# Proteins of the adult male Astatotilapia calliptera brain (rows 1–207 of 3733)

Whole brains were taken from adult male Astatotilapia calliptera, a Lake Malawi cichlid, and profiled by label-free mass spectrometry after in-gel digestion. The work belongs to a survey of where proteins that silence transposable elements, especially the germline piRNA pathway, are expressed in cichlids.

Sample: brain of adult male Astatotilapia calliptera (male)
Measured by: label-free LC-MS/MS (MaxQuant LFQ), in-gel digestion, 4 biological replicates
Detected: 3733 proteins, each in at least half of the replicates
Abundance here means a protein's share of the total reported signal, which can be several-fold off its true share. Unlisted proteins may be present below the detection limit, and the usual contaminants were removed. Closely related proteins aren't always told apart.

glial fibrillary acidic protein (gfap): 36000 ppm; tubulin beta-2A chain-like (tubb2): 29000 ppm; glyceraldehyde-3-phosphate d (gapdhs): 18000 ppm; myelin protein zero (mpz): 17000 ppm; myelin basic protein-like (ENSACLP00000032915.1): 17000 ppm; aldolase, fructose-bisphosph (aldocb): 16000 ppm; flj13639: 15000 ppm; low molecular weight neuron (zgc:65851): 15000 ppm; fatty acid binding protein 7 (FABP7): 11000 ppm; creatine kinase, brain b (ckbb): 10000 ppm; dihydropyrimidinase-related (dpysl3): 10000 ppm; ependymin-1-like (ENSACLP00000017313.1): 8300 ppm; synaptic vesicle membrane protein (vat1): 8100 ppm; CD59 glycoprotein-like (cd59): 8000 ppm; solute carrier family 1 memb (slc1a2b): 7800 ppm; neurofilament heavy (ENSACLP00000003394.1): 7700 ppm; dihydropyrimidinase-related p (DPYSL2): 7200 ppm; ATPase Na+/K+ transporting su (ATP1A1): 6900 ppm; glutamic-oxaloacetic transamina (got2b): 6900 ppm; triosephosphate isomerase B (tpi1b): 6400 ppm; hemopexin-like (hpxa): 6300 ppm.
microtubule-associated protei (map1ab): 6200 ppm; malate dehydrogenase 1 (mdh1aa): 6100 ppm; myoglobin-like (mb): 5800 ppm; ENSACLP00000016344.1: 5600 ppm; rab GDP dissociation inhibitor a (gdi1): 5600 ppm; dihydropyrimidinase-related (dpysl5b): 5500 ppm; synapsin II (syn2b): 5300 ppm; aspartate aminotransferase, cyt (GOT1): 5200 ppm; transferrin (tfa): 4800 ppm; hemoglobin subunit alpha-A-like (ENSACLP00000011212.1): 4700 ppm; glutamine synthetase (glula): 4700 ppm; dynein cytoplasmic 1 heavy (dync1h1): 4600 ppm; phosphoglycerate kinase 1 (pgk1): 4400 ppm; hemoglobin subunit alpha-B-like (ENSACLP00000023589.1): 4400 ppm; glutamate recepto (si:ch211-251b21.1): 4300 ppm; malate dehydrogenase 2, NAD (mi (mdh2): 4300 ppm; L-lactate dehydrogenase B chain (ENSACLP00000031859.1): 4300 ppm; sodium/potassium-transporting ATPase subunit alpha (ENSACLP00000030669.1): 4200 ppm; CD9 antigen-like (cd9b): 4100 ppm; glycogen phosphorylase, muscle for (pygmb): 4000 ppm; 14-3-3 protein beta/alpha-A (YWHAB): 3900 ppm.
fascin-like (ENSACLP00000006365.1): 3900 ppm; dihydropyrimidinase-related (dpysl2b): 3700 ppm; cofilin 1 (cfl1): 3700 ppm; creatine kinase U-type, mitoch (CKMT1A): 3500 ppm; peptidylprolyl isomerase Aa (c (ppiab): 3400 ppm; retinaldehyde-binding protein 1-like (ENSACLP00000024174.1): 3400 ppm; NME/NM23 nucleoside diphosphat (nme2a): 3100 ppm; voltage dependent anion chann (vdac1): 3100 ppm; uncharacterized LOC1 (si:dkeyp-77h1.4): 3000 ppm; glucose-6-phosphate isomerase-like (gpia): 3000 ppm; voltage-dependent anion-selecti (VDAC3): 2900 ppm; phosphoglucomutase 1 (pgm1): 2800 ppm; sodium/potassium-transporti (atp1b3a): 2700 ppm; semaphorin-7A-lik (si:ch211-113g11.6): 2700 ppm; ENSACLP00000029112.1: 2700 ppm; dynamin-3-like (DNM3): 2600 ppm; transketolase-like (tktb): 2600 ppm; neurofilament, medium polypept (nefma): 2600 ppm; claudin-4-like (cldnk): 2600 ppm; neurofilament light (NEFL): 2500 ppm; 4-aminobutyrate aminotransferas (abat): 2500 ppm.
calretinin-like (calb2a): 2400 ppm; carbonic anhydrase II (ca2): 2400 ppm; neurofilament light p (si:dkey-33c12.3): 2400 ppm; peroxiredoxin 2 (prdx2): 2400 ppm; ADP/ATP translocase 2 (slc25a5): 2400 ppm; citrate synthase (cs): 2300 ppm; ATPase H+ transporting V1 sub (ATP6V1A): 2300 ppm; syntaxin-1B (stx1b): 2300 ppm; vesicle-fusing ATPase (nsfa): 2300 ppm; phosphoglycerate mutase 1 (pgam1b): 2300 ppm; glutathione S-transferase A2- (gsta.2): 2300 ppm; reticulon-3-B-like (rtn3): 2300 ppm; ENSACLP00000038338.1: 2300 ppm; heat shock protein family A (Hs (hspa8): 2300 ppm; V-type proton ATPase subuni (atp6v1ba): 2200 ppm; internexin neuronal intermediate (inab): 2200 ppm; NAD(P) transhydrogenase, mitocho (nnt): 2200 ppm; isocitrate dehydrogenase (idh2): 2100 ppm; ubiquitin C-terminal hydrolase (uchl1): 2100 ppm; serine/threonine-protein ph (ppp2r1bb): 2100 ppm; heat shock protein family D ( (hspd1): 2000 ppm.
ATP synthase subunit beta, m (ATP5F1B): 2000 ppm; serpin family A member 4 (SERPINA4): 2000 ppm; synaptosome associated protei (snap91b): 1900 ppm; AP-1 complex subunit beta-1 (ap2b1): 1900 ppm; beta-soluble NSF attachment pro (NAPB): 1900 ppm; dihydrolipoamide dehydrogenase (dldh): 1900 ppm; adaptor related protein complex (ap2a1): 1900 ppm; aconitase 2 (aco2): 1900 ppm; uncharacterized pro (si:dkey-276j7.1): 1800 ppm; NDRG family member 2 (ndrg2): 1800 ppm; dihydrolipoamide S-acetyltrans (dlat): 1800 ppm; ATPase Na+/K+ transporting fa (atp1b4): 1800 ppm; pyruvate kinase PKM-like (pkma): 1800 ppm; synuclein beta (sncb): 1800 ppm; echinoderm microtubule-associate (eml2): 1700 ppm; ATPase H+ transporting V1 s (atp6v1h): 1700 ppm; V-type proton ATPase subuni (ATP6V1B2): 1700 ppm; hexokinase-1-like (ENSACLP00000016592.1): 1700 ppm; fascin actin-bundling protein (fscn1a): 1700 ppm; cellular retinoic acid-bindin (crabp1a): 1700 ppm; SH3 domain containing GRB2 li (sh3gl2a): 1700 ppm.
syntaxin-binding protein 6- (stxbp6l): 1600 ppm; calcium/calmodulin-dependent (camk2a): 1600 ppm; nucleoside diphosphate kinase B-like (ENSACLP00000022787.1): 1600 ppm; branched-chain-amino-acid aminot (bcat2): 1600 ppm; ATP synthase peripheral stalk (atp5po): 1600 ppm; vimentin (viml): 1600 ppm; rab GDP dissociation inhibitor beta (gdi2): 1600 ppm; hemopexin-like (ENSACLP00000039872.1): 1600 ppm; succinate dehydrogenase comple (sdha): 1600 ppm; ENSACLP00000030104.1: 1500 ppm; calcium voltage-gated chann (CACNA2D3): 1500 ppm; synaptojanin 1 (synj1): 1500 ppm; cofilin-2 (ENSACLP00000008733.1): 1500 ppm; triosephosphate isomerase (tpi1a): 1500 ppm; reticulon 1 (rtn1b): 1500 ppm; 14-3-3 protein epsilon-like (ENSACLP00000022982.1): 1400 ppm; apolipoprotein A-II (apoa2): 1400 ppm; dihydropyrimidinase-related prot (dpysl4): 1400 ppm; adenylate kinase 1 (ak1): 1400 ppm; solute carrier family 6 mem (slc6a11b): 1400 ppm; pyruvate dehydrogenase E1 beta (pdhb): 1400 ppm.
ATPase H+ transporting V0 subu (atp6v0d1): 1400 ppm; fatty acid-binding protein, b (fabp7a): 1400 ppm; clathrin, heavy chain b (Hc) (ENSACLP00000002719.1): 1400 ppm; V-type proton ATPase subunit (atp6v1g1): 1400 ppm; ATP synthase F1 subunit gam (atp5f1c): 1400 ppm; CAP, adenylate cyclase-associate (cap1): 1400 ppm; adaptor related protein comp (ap2m1a): 1400 ppm; synaptophysin (SYP): 1400 ppm; glutathione S-transferase Mu (GSTM3): 1400 ppm; valosin containing protein (vcp): 1400 ppm; ubiquitin like modifier activat (uba1): 1300 ppm; guanine nucleotide-binding pro (gnao1b): 1300 ppm; aminopeptidase puromycin sens (npepps): 1300 ppm; peroxiredoxin 5 (prdx5): 1300 ppm; phosphoglycerate mutase 1-like (ENSACLP00000015476.1): 1300 ppm; peptidylprolyl isomerase A (ENSACLP00000029768.1): 1300 ppm; histidine-rich glycoprotein-lik (fetub): 1300 ppm; ATPase H+ transporting V1 (atp6v1e1b): 1300 ppm; macrophage migration inhibitory (mif): 1300 ppm; L-lactate dehydrogenase A chain (ldha): 1300 ppm; phosphatidylethanolamine bindi (pebp1): 1300 ppm.
pyruvate carboxylase (pcxb): 1300 ppm; V-type proton ATPase 116 kD (atp6v0a1b): 1200 ppm; ATP synthase peripheral stalk (atp5pb): 1200 ppm; elongation factor 1-alpha (ENSACLP00000033298.1): 1200 ppm; beta-centractin (actr1): 1200 ppm; voltage-dependent anion-select (VDAC2): 1200 ppm; tubulin polymerization-promoti (tppp2): 1200 ppm; ENSACLP00000006826.1: 1200 ppm; NADH-cytochrome b5 reductase (cyb5r3): 1200 ppm; plectin a (pleca): 1200 ppm; synaptotagmin 1 (syt1a): 1200 ppm; N-terminal EF-hand calcium bin (necab2): 1200 ppm; pyridoxal kinase-like (pdxka): 1200 ppm; spectrin beta chain, non-ery (sptbn2): 1200 ppm; microtubule-associated protein (map1aa): 1200 ppm; isocitrate dehydrogenase (NADP(+ (idh1): 1200 ppm; 14-3-3 protein zeta-like (ywhaqb): 1200 ppm; solute carrier family 12 membe (slc12a5a): 1200 ppm; sex hormone binding globulin (ENSACLP00000009832.1): 1100 ppm; solute carrier famil (slc25a11): 1100 ppm; fatty acid synthase (fasn): 1100 ppm.
calmodulin (calm1b): 1100 ppm; enolase 1 (eno1a): 1100 ppm; 14-3-3 protein zeta/delta-like (ENSACLP00000013716.1): 1100 ppm; trifunctional enzyme subunit (hadhab): 1100 ppm; proteasome 26S subunit, ATPase 2 (psmc2): 1100 ppm; fatty acid-binding protein, he (fabp3): 1100 ppm; ENSACLP00000037542.1: 1100 ppm; cytochrome c oxidase subunit (cox4i1): 1100 ppm; septin 3 (ENSACLP00000014079.1): 1100 ppm; mevalonate kinase (mvk): 1100 ppm, seen in 3 of 4; ENSACLP00000028297.1: 1000 ppm; myelin associated glycoprotein (mag): 1000 ppm; sodium/potassium-transportin (atp1b2b): 1000 ppm; 14-3-3 protein beta/alpha-A-like (ENSACLP00000021176.1): 1000 ppm; contactin-1a-like (CNTN1): 1000 ppm; heat shock protein family A (hspa12a): 1000 ppm; phosphatidylinositol-5-phosp (pip4k2aa): 1000 ppm; adducin 1 (add1): 1000 ppm; seryl-tRNA synthetase 1 (sars1): 990 ppm; prolyl 4-hydroxylase subunit beta (p4hb): 990 ppm; ceruloplasmin-like (cp): 980 ppm.
eukaryotic translation elonga (eef2b): 980 ppm; betaine-homocysteine methyltransferase (ENSACLP00000018351.1): 960 ppm; acyl-CoA-binding protein homol (acbd7): 960 ppm; ATP synthase subunit d, mitoc (atp5pd): 960 ppm; synaptotagmin-2-like (SYT2): 950 ppm; ENSACLP00000020083.1: 930 ppm; transaldolase 1 (taldo1): 930 ppm; elongation factor 2-like (ENSACLP00000034886.1): 920 ppm; cytoplasmic FMR1 interacting (cyfip2): 910 ppm; rho GTPase-activating protein 1-like (ENSACLP00000011926.1): 910 ppm; fumarate hydratase (fh): 880 ppm; 14-3-3 protein epsilon (YWHAE): 880 ppm; sodium/potassium-transporti (atp1b1a): 870 ppm; protein bassoon-like (bsnb): 870 ppm; glutamate decarboxylase 2 (gad2): 870 ppm; protein disulfide isomerase fam (pdia3): 860 ppm; neurocan core protein-like (ENSACLP00000002807.1): 860 ppm; eukaryotic translation elongati (eef1g): 860 ppm.

Glial fibrillary acidic protein, tubulin, myelin proteins, neurofilament heavy chain and glycolytic enzymes such as aldolase C lead the list, as expected for brain. Hemopexin, transferrin and two hemoglobin alpha chains are plasma and blood proteins that come with the tissue's blood supply.